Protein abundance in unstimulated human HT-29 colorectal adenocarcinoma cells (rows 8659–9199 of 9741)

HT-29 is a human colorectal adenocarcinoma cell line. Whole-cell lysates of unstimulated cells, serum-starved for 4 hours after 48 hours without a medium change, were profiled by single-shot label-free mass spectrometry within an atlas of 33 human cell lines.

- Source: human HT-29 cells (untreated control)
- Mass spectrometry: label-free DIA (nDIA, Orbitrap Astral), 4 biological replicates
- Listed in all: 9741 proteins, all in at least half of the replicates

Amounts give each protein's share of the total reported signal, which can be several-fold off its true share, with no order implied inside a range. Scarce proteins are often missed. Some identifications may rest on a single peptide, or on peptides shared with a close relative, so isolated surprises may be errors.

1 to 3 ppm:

| gene | description |
| --- | --- |
| AATK | Serine/threonine-protein kinase LMTK1 |
| ABAT | 4-aminobutyrate aminotransferase, mitochondrial |
| ABCC10 | ATP-binding cassette sub-family C member 10 |
| ABCG1 | ATP-binding cassette sub-family G member 1 |
| ABHD17C | Alpha/beta hydrolase domain-containing protein 17C |
| ABHD18 | Protein ABHD18 |
| ABITRAM | Protein Abitram |
| ACACB | Acetyl-CoA carboxylase 2 |
| ACBD4 | Acyl-CoA-binding domain-containing protein 4 |
| ACCS | 1-aminocyclopropane-1-carboxylate synthase-like protein 1 |
| ACSM2B | Acyl-coenzyme A synthetase ACSM2B, mitochondrial |
| ADCY5 | Adenylate cyclase type 5 |
| AGO4 | Protein argonaute-4 |
| AGPAT4 | 1-acyl-sn-glycerol-3-phosphate acyltransferase delta |
| AKIRIN2 | Akirin-2 |
| ALKBH1 | Nucleic acid dioxygenase ALKBH1 |
| ALPK1 | Alpha-protein kinase 1 |
| ALS2CL | ALS2 C-terminal-like protein |
| ANKRD46 | Ankyrin repeat domain-containing protein 46 |
| ANKS6 | Ankyrin repeat and SAM domain-containing protein 6 |
| AP1AR | AP-1 complex-associated regulatory protein |
| APOA5 | Apolipoprotein A-V |
| APOD | Apolipoprotein D |
| APOL1 | Apolipoprotein L1 |
| ARHGAP39 | Rho GTPase-activating protein 39 |
| ARHGEF35 | Rho guanine nucleotide exchange factor 35 |
| ARHGEF39 | Rho guanine nucleotide exchange factor 39 |
| ARL4A | ADP-ribosylation factor-like protein 4A |
| ARMC7 | Armadillo repeat-containing protein 7 |
| ARV1 | Protein ARV1 |
| ASNSD1 | Asparagine synthetase domain-containing protein 1 |
| ATF6 | Cyclic AMP-dependent transcription factor ATF-6 alpha |
| ATP10A | Phospholipid-transporting ATPase VA |
| ATPSCKMT | ATP synthase subunit C lysine N-methyltransferase |
| ATXN7L3 | Ataxin-7-like protein 3 |
| B3GALNT2 | UDP-GalNAc:beta-1,3-N-acetylgalactosaminyltransferase 2 |
| BAHD1 | Bromo adjacent homology domain-containing 1 protein |
| BAIAP3 | BAI1-associated protein 3 |
| BBS1 | BBSome complex member BBS1 |
| BBS4 | BBSome complex member BBS4 |
| BCL2L14 | Apoptosis facilitator Bcl-2-like protein 14 |
| BRI3 | Membrane protein BRI3 |
| BTBD10 | BTB/POZ domain-containing protein 10 |
| BTBD8 | BTB/POZ domain-containing protein 8 |
| BTN2A2 | Butyrophilin subfamily 2 member A2 |
| BTN3A3 | Butyrophilin subfamily 3 member A3 |
| C2CD3 | C2 domain-containing protein 3 |
| CACFD1 | Calcium channel flower homolog |
| CACNA2D2 | Voltage-dependent calcium channel subunit alpha-2/delta-2 |
| CADM4 | Cell adhesion molecule 4 |
| CAPN8 | Calpain-8 |
| CARD10 | Caspase recruitment domain-containing protein 10 |
| CARD6 | Caspase recruitment domain-containing protein 6 |
| CASP8AP2 | CASP8-associated protein 2 |
| CBFA2T2 | Protein CBFA2T2 |
| CBX7 | Chromobox protein homolog 7 |
| CCDC126 | Coiled-coil domain-containing protein 126 |
| CCDC14 | Coiled-coil domain-containing protein 14 |
| CCDC167 | Coiled-coil domain-containing protein 167 |
| CCDC77 | Coiled-coil domain-containing protein 77 |
| CCDC82 | Coiled-coil domain-containing protein 82 |
| CCHCR1 | Coiled-coil alpha-helical rod protein 1 |
| CCNQ | Cyclin-Q |
| CD68 | Macrosialin |
| CDHR5 | Cadherin-related family member 5 |
| CDKN2A | Cyclin-dependent kinase inhibitor 2A |
| CDT1 | DNA replication factor Cdt1 |
| CDYL2 | Chromodomain Y-like protein 2 |
| CEBPD | CCAAT/enhancer-binding protein delta |
| CENPO | Centromere protein O |
| CENPT | Centromere protein T |
| CEP20 | Centrosomal protein 20 |
| CEP72 | Centrosomal protein of 72 kDa |
| CEP89 | Centrosomal protein of 89 kDa |
| CES3 | Carboxylesterase 3 |
| CFAP418 | Cilia- and flagella-associated protein 418 |
| CFAP97 | Cilia- and flagella-associated protein 97 |
| CFB | Complement factor B |
| CFHR5 | Complement factor H-related protein 5 |
| CHCHD10 | Coiled-coil-helix-coiled-coil-helix domain-containing protein 10, mitochondrial |
| CHIC2 | Cysteine-rich hydrophobic domain-containing protein 2 |
| CHN2 | Beta-chimaerin |
| CLOCK | Circadian locomoter output cycles protein kaput |
| CLUAP1 | Clusterin-associated protein 1 |
| CMC4 | Cx9C motif-containing protein 4 |
| CNST | Consortin |
| CNTRL | Centriolin |
| COA1 | Cytochrome c oxidase assembly factor 1 homolog |
| COP1 | E3 ubiquitin-protein ligase COP1 |
| CRACD | Capping protein-inhibiting regulator of actin dynamics |
| CSGALNACT2 | Chondroitin sulfate N-acetylgalactosaminyltransferase 2 |
| CSRNP2 | Cysteine/serine-rich nuclear protein 2 |
| CTC1 | CST complex subunit CTC1 |
| CTSK | Cathepsin K |
| CYB561D1 | Probable transmembrane reductase CYB561D1 |
| CYSRT1 | Cysteine-rich tail protein 1 |
| DAGLA | Diacylglycerol lipase-alpha |
| DBF4 | Protein DBF4 homolog A |
| DCDC2C | Doublecortin domain-containing protein 2C |
| DEF8 | Differentially expressed in FDCP 8 homolog |
| DENND1B | DENN domain-containing protein 1B |
| DGCR6 | Protein DGCR6 |
| DNAAF3 | Dynein axonemal assembly factor 3 |
| DNAJB9 | DnaJ homolog subfamily B member 9 |
| DNAJC30 | DnaJ homolog subfamily C member 30, mitochondrial |
| DOCK11 | Dedicator of cytokinesis protein 11 |
| DONSON | Protein downstream neighbor of Son |
| DPH7 | Diphthine methyltransferase |
| DSTYK | Dual serine/threonine and tyrosine protein kinase |
| DTX4 | E3 ubiquitin-protein ligase DTX4 |
| DUSP14 | Dual specificity protein phosphatase 14 |
| DUSP6 | Dual specificity protein phosphatase 6 |
| DYRK2 | Dual specificity tyrosine-phosphorylation-regulated kinase 2 |
| E2F3 | Transcription factor E2F3 |
| ECHDC2 | Enoyl-CoA hydratase domain-containing protein 2, mitochondrial |
| EEIG1 | Early estrogen-induced gene 1 protein |
| EFCAB7 | EF-hand calcium-binding domain-containing protein 7 |
| EFNA1 | Ephrin-A1 |
| EIF2AK1 | Eukaryotic translation initiation factor 2-alpha kinase 1 |
| ENOX1 | Ecto-NOX disulfide-thiol exchanger 1 |
| EOLA1 | Protein EOLA1 |
| EPHX4 | Epoxide hydrolase 4 |
| ERRFI1 | ERBB receptor feedback inhibitor 1 |
| EVI5L | EVI5-like protein |
| EXOG | Nuclease EXOG, mitochondrial |
| F2R | Proteinase-activated receptor 1 |
| FAAH2 | Fatty-acid amide hydrolase 2 |
| FAM118A | Protein FAM118A |
| FAM135A | Protein FAM135A |
| FAM13A | Protein FAM13A |
| FAM184A | Protein FAM184A |
| FAM185A | Protein FAM185A |
| FAM193B | Protein FAM193B |
| FAM200A | Protein FAM200A |
| FAM221A | Protein FAM221A |
| FAM222B | Protein FAM222B |
| FAM83F | Protein FAM83F |
| FAM89B | Leucine repeat adapter protein 25 |
| FANCC | Fanconi anemia group C protein |
| FANCG | Fanconi anemia group G protein |
| FANCL | E3 ubiquitin-protein ligase FANCL |
| FAXDC2 | Fatty acid hydroxylase domain-containing protein 2 |
| FBXL14 | F-box/LRR-repeat protein 14 |
| FBXL2 | F-box/LRR-repeat protein 2 |
| FBXL4 | F-box/LRR-repeat protein 4 |
| FBXO5 | F-box only protein 5 |
| FBXW4 | F-box/WD repeat-containing protein 4 |
| FGD6 | FYVE, RhoGEF and PH domain-containing protein 6 |
| FGGY | FGGY carbohydrate kinase domain-containing protein |
| FMNL3 | Formin-like protein 3 |
| FNBP1 | Formin-binding protein 1 |
| FNIP1 | Folliculin-interacting protein 1 |
| FNIP2 | Folliculin-interacting protein 2 |
| FOXA2 | Hepatocyte nuclear factor 3-beta |
| FOXO1 | Forkhead box protein O1 |
| FOXQ1 | Forkhead box protein Q1 |
| FOXRED2 | FAD-dependent oxidoreductase domain-containing protein 2 |
| FSIP2 | Fibrous sheath-interacting protein 2 |
| FUT3 | 3-galactosyl-N-acetylglucosaminide 4-alpha-L-fucosyltransferase FUT3 |
| GAB2 | GRB2-associated-binding protein 2 |
| GABPB2 | GA-binding protein subunit beta-2 |
| GALNT5 | Polypeptide N-acetylgalactosaminyltransferase 5 |
| GAREM1 | GRB2-associated and regulator of MAPK protein 1 |
| GCH1 | GTP cyclohydrolase 1 |
| GID4 | Glucose-induced degradation protein 4 homolog |
| GJB2 | Gap junction beta-2 protein |
| GJB3 | Gap junction beta-3 protein |
| GLYCTK | Glycerate kinase |
| GNB3 | Guanine nucleotide-binding protein G(I)/G(S)/G(T) subunit beta-3 |
| GNB5 | Guanine nucleotide-binding protein subunit beta-5 |
| GPATCH3 | G patch domain-containing protein 3 |
| GPSM2 | G-protein-signaling modulator 2 |
| GRHL1 | Grainyhead-like protein 1 homolog |
| H2AX | Histone H2AX |
| H2BC26 | Histone H2B type 3-B |
| HAGHL | Hydroxyacylglutathione hydrolase-like protein |
| HDAC10 | Polyamine deacetylase HDAC10 |
| HDAC11 | Histone deacetylase 11 |
| HELB | DNA helicase B |
| HERC3 | Probable E3 ubiquitin-protein ligase HERC3 |
| HHLA2 | HERV-H LTR-associating protein 2 |
| HIGD2A | HIG1 domain family member 2A, mitochondrial |
| HILPDA | Hypoxia-inducible lipid droplet-associated protein |
| HIVEP1 | Zinc finger protein 40 |
| HMGN4 | High mobility group nucleosome-binding domain-containing protein 4 |
| HMSD | Serpin-like protein HMSD |
| HOMEZ | Homeobox and leucine zipper protein Homez |
| HPS1 | BLOC-3 complex member HPS1 |
| HPS4 | BLOC-3 complex member HPS4 |
| HYAL2 | Hyaluronidase-2 |
| IDNK | Probable gluconokinase |
| IFI44L | Interferon-induced protein 44-like |
| IFT43 | Intraflagellar transport protein 43 homolog |
| IL13RA1 | Interleukin-13 receptor subunit alpha-1 |
| IL4I1 | L-amino-acid oxidase |
| IL4R | Interleukin-4 receptor subunit alpha |
| IMMP1L | Mitochondrial inner membrane protease subunit 1 |
| INO80D | INO80 complex subunit D |
| IPMK | Inositol polyphosphate multikinase |
| IPP | Actin-binding protein IPP |
| IQCE | IQ domain-containing protein E |
| IRAK2 | Interleukin-1 receptor-associated kinase-like 2 |
| IRF1 | Interferon regulatory factor 1 |
| ITPKB | Inositol-trisphosphate 3-kinase B |
| IYD | Iodotyrosine deiodinase 1 |
| JRK | Jerky protein homolog |
| KANSL1L | KAT8 regulatory NSL complex subunit 1-like protein |
| KAT6B | Histone acetyltransferase KAT6B |
| KCNK5 | Potassium channel subfamily K member 5 |
| KCTD1 | BTB/POZ domain-containing protein KCTD1 |
| KCTD21 | BTB/POZ domain-containing protein KCTD21 |
| KDM4C | Lysine-specific demethylase 4C |
| KIAA0232 | Uncharacterized protein KIAA0232 |
| KIAA0753 | Protein moonraker |
| KICS2 | KICSTOR subunit 2 |
| KIZ | Centrosomal protein kizuna |
| KLF10 | Krueppel-like factor 10 |
| KLF12 | Krueppel-like factor 12 |
| KLHL18 | Kelch-like protein 18 |
| KLHL20 | Kelch-like protein 20 |
| KLHL21 | Kelch-like protein 21 |
| KMT2E | Inactive histone-lysine N-methyltransferase 2E |
| KMT5A | N-lysine methyltransferase KMT5A |
| KRCC1 | Lysine-rich coiled-coil protein 1 |
| KRT16 | Keratin, type I cytoskeletal 16 |
| KRT3 | Keratin, type II cytoskeletal 3 |
| KYNU | Kynureninase |
| LCORL | Ligand-dependent nuclear receptor corepressor-like protein |
| LDHD | Probable D-lactate dehydrogenase, mitochondrial |
| LEPROTL1 | Leptin receptor overlapping transcript-like 1 |
| LGR5 | Leucine-rich repeat-containing G-protein coupled receptor 5 |
| LIPT2 | Octanoyl-[acyl-carrier-protein]:protein N-octanoyltransferase LIPT2, mitochondrial |
| LPAR2 | Lysophosphatidic acid receptor 2 |
| LRFN4 | Leucine-rich repeat and fibronectin type-III domain-containing protein 4 |
| LRIG3 | Leucine-rich repeats and immunoglobulin-like domains protein 3 |
| LRP11 | Low-density lipoprotein receptor-related protein 11 |
| LRRC45 | Leucine-rich repeat-containing protein 45 |
| LRRC75A | Leucine-rich repeat-containing protein 75A |
| LRRC8B | Volume-regulated anion channel subunit LRRC8B |
| LTO1 | Protein LTO1 homolog |
| LYSMD3 | LysM and putative peptidoglycan-binding domain-containing protein 3 |
| MAFK | Transcription factor MafK |
| MAGI2 | Membrane-associated guanylate kinase, WW and PDZ domain-containing protein 2 |
| MANEAL | Glycoprotein endo-alpha-1,2-mannosidase-like protein |
| MAP3K21 | Mitogen-activated protein kinase kinase kinase 21 |
| MAP3K8 | Mitogen-activated protein kinase kinase kinase 8 |
| MARK4 | MAP/microtubule affinity-regulating kinase 4 |
| MB | Myoglobin |
| MBD6 | Methyl-CpG-binding domain protein 6 |
| MBLAC1 | Metallo-beta-lactamase domain-containing protein 1 |
| MBNL3 | Muscleblind-like protein 3 |
| MBOAT2 | Membrane-bound glycerophospholipid O-acyltransferase 2 |
| MBTPS2 | Membrane-bound transcription factor site-2 protease |
| MCM8 | DNA helicase MCM8 |
| MCTS2 | Malignant T-cell-amplified sequence 2 |
| MEF2A | Myocyte-specific enhancer factor 2A |
| METTL18 | Histidine protein methyltransferase 1 homolog |
| MEX3C | RNA-binding E3 ubiquitin-protein ligase MEX3C |
| MFSD11 | UNC93-like protein MFSD11 |
| MGAM2 | Probable maltase-glucoamylase 2 |
| MIGA1 | Mitoguardin 1 |
| MKS1 | Tectonic-like complex member MKS1 |
| MORC4 | MORC family CW-type zinc finger protein 4 |
| MPPE1 | Metallophosphoesterase 1 |
| MRNIP | MRN complex-interacting protein |
| MROH6 | Maestro heat-like repeat-containing protein family member 6 |
| MSANTD3 | Myb/SANT-like DNA-binding domain-containing protein 3 |
| MSANTD7 | Myb/SANT-like DNA-binding domain-containing protein 7 |
| MSX2 | Homeobox protein MSX-2 |
| MTMR11 | Myotubularin-related protein 11 |
| MTRF1L | Peptide chain release factor 1-like, mitochondrial |
| MTRFR | Mitochondrial translation release factor in rescue |
| MYO7B | Unconventional myosin-VIIb |
| MYPOP | Myb-related transcription factor, partner of profilin |
| NAPEPLD | N-acyl-phosphatidylethanolamine-hydrolyzing phospholipase D |
| NCOA1 | Nuclear receptor coactivator 1 |
| NDFIP2 | NEDD4 family-interacting protein 2 |
| NFKBIL1 | NF-kappa-B inhibitor-like protein 1 |
| NHERF4 | Na(+)/H(+) exchange regulatory cofactor NHE-RF4 |
| NIPA2 | Magnesium transporter NIPA2 |
| NIPAL3 | NIPA-like protein 3 |
| NOVA1 | RNA-binding protein Nova-1 |
| NPHP4 | Nephrocystin-4 |
| NPNT | Nephronectin |
| NPRL2 | GATOR1 complex protein NPRL2 |
| NR1D1 | Nuclear receptor subfamily 1 group D member 1 |
| NR1D2 | Nuclear receptor subfamily 1 group D member 2 |
| NR4A3 | Nuclear receptor subfamily 4 group A member 3 |
| ORAI3 | Protein orai-3 |
| P2RY2 | P2Y purinoceptor 2 |
| PABIR2 | PABIR family member 2 |
| PAK6 | Serine/threonine-protein kinase PAK 6 |
| PAOX | Peroxisomal N(1)-acetyl-spermine/spermidine oxidase |
| PAQR3 | Progestin and adipoQ receptor family member 3 |
| PCBP4 | Poly(rC)-binding protein 4 |
| PDE10A | cAMP and cAMP-inhibited cGMP 3',5'-cyclic phosphodiesterase 10A |
| PDX1 | Pancreas/duodenum homeobox protein 1 |
| PDZRN3 | E3 ubiquitin-protein ligase PDZRN3 |
| PER1 | Period circadian protein homolog 1 |
| PET117 | Protein PET117 homolog, mitochondrial |
| PEX11A | Peroxisomal membrane protein 11A |
| PHETA1 | Sesquipedalian-1 |
| PHETA2 | Sesquipedalian-2 |
| PHF11 | PHD finger protein 11 |
| PHF19 | PHD finger protein 19 |
| PIAS3 | E3 SUMO-protein ligase PIAS3 |
| PIGM | GPI alpha-1,4-mannosyltransferase I, catalytic subunit |
| PIGQ | Phosphatidylinositol N-acetylglucosaminyltransferase subunit Q |
| PIK3IP1 | Phosphoinositide-3-kinase-interacting protein 1 |
| PJA2 | E3 ubiquitin-protein ligase Praja-2 |
| PLA2G4F | Cytosolic phospholipase A2 zeta |
| PLAGL2 | Zinc finger protein PLAGL2 |
| PLCXD1 | PI-PLC X domain-containing protein 1 |
| PLEKHA8 | Pleckstrin homology domain-containing family A member 8 |
| PLEKHG1 | Pleckstrin homology domain-containing family G member 1 |
| PLEKHG6 | Pleckstrin homology domain-containing family G member 6 |
| PLK2 | Serine/threonine-protein kinase PLK2 |
| PMEPA1 | Protein TMEPAI |
| PNMT | Phenylethanolamine N-methyltransferase |
| POLI | DNA polymerase iota |
| POTEF | POTE ankyrin domain family member F |
| PPM1D | Protein phosphatase 1D |
| PPP2R3C | Serine/threonine-protein phosphatase 2A regulatory subunit B'' subunit gamma |
| PPP2R5B | Serine/threonine-protein phosphatase 2A 56 kDa regulatory subunit beta isoform |
| PPTC7 | Protein phosphatase PTC7 homolog |
| PRELID3B | PRELI domain containing protein 3B |
| PROX1 | Prospero homeobox protein 1 |
| PRR3 | Proline-rich protein 3 |
| PSD3 | PH and SEC7 domain-containing protein 3 |
| PSEN2 | Presenilin-2 |
| PTTG1 | Securin |
| PTTG1IP | Pituitary tumor-transforming gene 1 protein-interacting protein |
| PXYLP1 | 2-phosphoxylose phosphatase 1 |
| RAB11FIP3 | Rab11 family-interacting protein 3 |
| RAB15 | Ras-related protein Rab-15 |
| RAB26 | Ras-related protein Rab-26 |
| RAB30 | Ras-related protein Rab-30 |
| RAD51B | DNA repair protein RAD51 homolog 2 |
| RAD51D | DNA repair protein RAD51 homolog 4 |
| RAPGEF3 | Rap guanine nucleotide exchange factor 3 |
| RAPGEF5 | Rap guanine nucleotide exchange factor 5 |
| RAPGEFL1 | Rap guanine nucleotide exchange factor-like 1 |
| RASSF3 | Ras association domain-containing protein 3 |
| RBAK | RB-associated KRAB zinc finger protein |
| RBM18 | Probable RNA-binding protein 18 |
| RCAN3 | Calcipressin-3 |
| RCHY1 | RING finger and CHY zinc finger domain-containing protein 1 |
| RFTN1 | Raftlin |
| RFWD3 | E3 ubiquitin-protein ligase RFWD3 |
| RFX2 | DNA-binding protein RFX2 |
| RFXANK | DNA-binding protein RFXANK |
| RHOU | Rho-related GTP-binding protein RhoU |
| RIC1 | Guanine nucleotide exchange factor subunit RIC1 |
| RLIM | E3 ubiquitin-protein ligase RLIM |
| RMI1 | RecQ-mediated genome instability protein 1 |
| RNASE4 | Ribonuclease 4 |
| RNF121 | E3 ubiquitin ligase RNF121 |
| RNF13 | E3 ubiquitin-protein ligase RNF13 |
| RNF138 | E3 ubiquitin-protein ligase RNF138 |
| RNF187 | E3 ubiquitin-protein ligase RNF187 |
| RNF216 | E3 ubiquitin-protein ligase RNF216 |
| RNF26 | E3 ubiquitin-protein ligase RNF26 |
| RNF34 | E3 ubiquitin-protein ligase RNF34 |
| RNF7 | RING-box protein 2 |
| RNFT2 | E3 ubiquitin-protein ligase RNFT2 |
| RNPEPL1 | Aminopeptidase RNPEPL1 |
| RPAIN | RPA-interacting protein |
| RPS6KC1 | Ribosomal protein S6 kinase delta-1 |
| RTEL1 | Regulator of telomere elongation helicase 1 |
| RUBCN | Run domain Beclin-1-interacting and cysteine-rich domain-containing protein |
| RWDD3 | RWD domain-containing protein 3 |
| RXYLT1 | Ribitol-5-phosphate xylosyltransferase 1 |
| RYBP | RING1 and YY1-binding protein |
| S100A3 | Protein S100-A3 |
| SAMD10 | Sterile alpha motif domain-containing protein 10 |
| SAMTOR | S-adenosylmethionine sensor upstream of mTORC1 |
| SARAF | Store-operated calcium entry-associated regulatory factor |
| SATB1 | DNA-binding protein SATB1 |
| SAYSD1 | SAYSvFN domain-containing protein 1 |
| SBSPON | Somatomedin-B and thrombospondin type-1 domain-containing protein |
| SC5D | Lathosterol oxidase |
| SCD5 | Stearoyl-CoA desaturase 5 |
| SCMH1 | Polycomb protein SCMH1 |
| SDCCAG8 | Serologically defined colon cancer antigen 8 |
| SDHAF1 | Succinate dehydrogenase assembly factor 1, mitochondrial |
| SETD5 | Histone-lysine N-methyltransferase SETD5 |
| SETD6 | N-lysine methyltransferase SETD6 |
| SETDB2 | Histone-lysine N-methyltransferase SETDB2 |
| SFMBT1 | Scm-like with four MBT domains protein 1 |
| SFR1 | Swi5-dependent recombination DNA repair protein 1 homolog |
| SGK1 | Serine/threonine-protein kinase Sgk1 |
| SGK3 | Serine/threonine-protein kinase Sgk3 |
| SGMS2 | Phosphatidylcholine:ceramide cholinephosphotransferase 2 |
| SGPP2 | Sphingosine-1-phosphate phosphatase 2 |
| SH3TC1 | SH3 domain and tetratricopeptide repeat-containing protein 1 |
| SHQ1 | Protein SHQ1 homolog |
| SHROOM4 | Protein Shroom4 |
| SIPA1L2 | Signal-induced proliferation-associated 1-like protein 2 |
| SKA2 | Spindle and kinetochore-associated protein 2 |
| SLC10A7 | Sodium/bile acid cotransporter 7 |
| SLC19A2 | Thiamine transporter 1 |
| SLC25A28 | Mitoferrin-2 |
| SLC25A33 | Solute carrier family 25 member 33 |
| SLC25A38 | Mitochondrial glycine transporter |
| SLC29A2 | Equilibrative nucleoside transporter 2 |
| SLC2A6 | Solute carrier family 2, facilitated glucose transporter member 6 |
| SLC2A8 | Solute carrier family 2, facilitated glucose transporter member 8 |
| SLC35A5 | UDP-sugar transporter protein SLC35A5 |
| SLC35B1 | Solute carrier family 35 member B1 |
| SLC35E2B | Solute carrier family 35 member E2B |
| SLC35F5 | Solute carrier family 35 member F5 |
| SLC36A4 | Neutral amino acid uniporter 4 |
| SLC3A1 | Amino acid transporter heavy chain SLC3A1 |
| SLC41A2 | Solute carrier family 41 member 2 |
| SLX4 | Structure-specific endonuclease subunit SLX4 |
| SLX4IP | Protein SLX4IP |
| SMIM1 | Small integral membrane protein 1 |
| SMIM11 | Small integral membrane protein 11 |
| SMURF2 | E3 ubiquitin-protein ligase SMURF2 |
| SMYD4 | Protein-lysine N-methyltransferase SMYD4 |
| SNAPC2 | snRNA-activating protein complex subunit 2 |
| SNRNP35 | U11/U12 small nuclear ribonucleoprotein 35 kDa protein |
| SNRPB | Small nuclear ribonucleoprotein-associated proteins B and B' |
| SOX13 | Transcription factor SOX-13 |
| SPATA13 | Spermatogenesis-associated protein 13 |
| SPIDR | DNA repair-scaffolding protein |
| SPIN3 | Spindlin-3 |
| SPIRE2 | Protein spire homolog 2 |
| SPOP | Speckle-type POZ protein |
| SPPL3 | Signal peptide peptidase-like 3 |
| SRGAP3 | SLIT-ROBO Rho GTPase-activating protein 3 |
| SRSF8 | Serine/arginine-rich splicing factor 8 |
| SSBP4 | Single-stranded DNA-binding protein 4 |
| ST6GALNAC4 | Alpha-N-acetyl-neuraminyl-2,3-beta-galactosyl-1,3-N-acetyl-galactosaminide alpha-2,6-sialyltransferase |
| STARD4 | StAR-related lipid transfer protein 4 |
| STARD5 | StAR-related lipid transfer protein 5 |
| STIL | SCL-interrupting locus protein |
| STK16 | Serine/threonine-protein kinase 16 |
| STX2 | Syntaxin-2 |
| SYNGAP1 | Ras/Rap GTPase-activating protein SynGAP |
| SYT10 | Synaptotagmin-10 |
| TAB3 | TGF-beta-activated kinase 1 and MAP3K7-binding protein 3 |
| TANC2 | Protein TANC2 |
| TBC1D12 | TBC1 domain family member 12 |
| TBC1D14 | TBC1 domain family member 14 |
| TBC1D16 | TBC1 domain family member 16 |
| TCAF2 | TRPM8 channel-associated factor 2 |
| TCEAL9 | Transcription elongation factor A protein-like 9 |
| TCF19 | Transcription factor 19 |
| TCF4 | Transcription factor 4 |
| TENT4A | Terminal nucleotidyltransferase 4A |
| TEPSIN | AP-4 complex accessory subunit Tepsin |
| TESK2 | Dual specificity testis-specific protein kinase 2 |
| TEX44 | Testis-expressed protein 44 |
| TFDP3 | Transcription factor Dp family member 3 |
| TGDS | dTDP-D-glucose 4,6-dehydratase |
| THAP3 | THAP domain-containing protein 3 |
| TIMM17A | Mitochondrial import inner membrane translocase subunit Tim17-A |
| TINF2 | TERF1-interacting nuclear factor 2 |
| TLE4 | Transducin-like enhancer protein 4 |
| TLNRD1 | Talin rod domain-containing protein 1 |
| TM2D1 | TM2 domain-containing protein 1 |
| TMEM143 | Transmembrane protein 143 |
| TMEM17 | Transmembrane protein 17 |
| TMEM248 | Transmembrane protein 248 |
| TMEM260 | Protein O-mannosyl-transferase TMEM260 |
| TMEM35B | Transmembrane protein 35B |
| TMEM69 | Transmembrane protein 69 |
| TNFSF15 | Tumor necrosis factor ligand superfamily member 15 |
| TNKS | Poly [ADP-ribose] polymerase tankyrase-1 |
| TOMM40L | Mitochondrial import receptor subunit TOM40B |
| TOR3A | Torsin-3A |
| TRAF3 | TNF receptor-associated factor 3 |
| TRAM2 | Translocating chain-associated membrane protein 2 |
| TRDMT1 | tRNA (cytosine(38)-C(5))-methyltransferase |
| TRIM31 | E3 ubiquitin-protein ligase TRIM31 |
| TRIM37 | E3 ubiquitin-protein ligase TRIM37 |
| TRMT2B | tRNA (uracil-5-)-methyltransferase homolog B |
| TRNP1 | TMF-regulated nuclear protein 1 |
| TSPYL2 | Testis-specific Y-encoded-like protein 2 |
| TTC31 | Tetratricopeptide repeat protein 31 |
| TTLL5 | Tubulin polyglutamylase TTLL5 |
| TUBE1 | Tubulin epsilon chain |
| TXNL4B | Thioredoxin-like protein 4B |
| ULBP1 | UL16-binding protein 1 |
| UNKL | Putative E3 ubiquitin-protein ligase UNKL |
| UPK3A | Uroplakin-3a |
| USP31 | Ubiquitin carboxyl-terminal hydrolase 31 |
| USP35 | Ubiquitin carboxyl-terminal hydrolase 35 |
| USP41 | Putative ubiquitin carboxyl-terminal hydrolase 41 |
| VCF1 | Protein VCF1 |
| VDR | Vitamin D3 receptor |
| VILL | Villin-like protein |
| WDR25 | WD repeat-containing protein 25 |
| WNT11 | Protein Wnt-11 |
| WWC2 | Protein WWC2 |
| XPR1 | Solute carrier family 53 member 1 |
| YDJC | Carbohydrate deacetylase |
| ZBTB17 | Zinc finger and BTB domain-containing protein 17 |
| ZBTB24 | Zinc finger and BTB domain-containing protein 24 |
| ZBTB38 | Zinc finger and BTB domain-containing protein 38 |
| ZBTB7B | Zinc finger and BTB domain-containing protein 7B |
| ZDHHC12 | Palmitoyltransferase ZDHHC12 |
| ZDHHC18 | Palmitoyltransferase ZDHHC18 |
| ZDHHC2 | Palmitoyltransferase ZDHHC2 |
| ZDHHC21 | Palmitoyltransferase ZDHHC21 |
| ZFP1 | Zinc finger protein 1 homolog |
| ZFP64 | Zinc finger protein 64 |
| ZFY | Zinc finger Y-chromosomal protein |
| ZMYM5 | Zinc finger MYM-type protein 5 |
| ZMYM6 | Zinc finger MYM-type protein 6 |
| ZNF160 | Zinc finger protein 160 |
| ZNF250 | Zinc finger protein 250 |
| ZNF264 | Zinc finger protein 264 |
| ZNF276 | Zinc finger protein 276 |
| ZNF28 | Zinc finger protein 28 |
| ZNF3 | Zinc finger protein 3 |
| ZNF362 | Zinc finger protein 362 |
| ZNF385A | Zinc finger protein 385A |
| ZNF430 | Zinc finger protein 430 |
| ZNF443 | Zinc finger protein 443 |
| ZNF45 | Zinc finger protein 45 |
| ZNF507 | Zinc finger protein 507 |
| ZNF518A | Zinc finger protein 518A |
| ZNF551 | Zinc finger protein 551 |
| ZNF561 | Zinc finger protein 561 |
| ZNF564 | Zinc finger protein 564 |
| ZNF568 | Zinc finger protein 568 |
| ZNF581 | Zinc finger protein 581 |
| ZNF587 | Zinc finger protein 587 |
| ZNF623 | Zinc finger protein 623 |
| ZNF639 | Zinc finger protein 639 |
| ZNF652 | Zinc finger protein 652 |
| ZNF672 | Zinc finger protein 672 |
| ZNF7 | Zinc finger protein 7 |
| ZNF773 | Zinc finger protein 773 |
| ZNF780A | Zinc finger protein 780A |
| ZNHIT1 | Zinc finger HIT domain-containing protein 1 |
| ZNRF1 | E3 ubiquitin-protein ligase ZNRF1 |
| ZSWIM9 | Uncharacterized protein ZSWIM9 |
| ZZZ3 | ZZ-type zinc finger-containing protein 3 |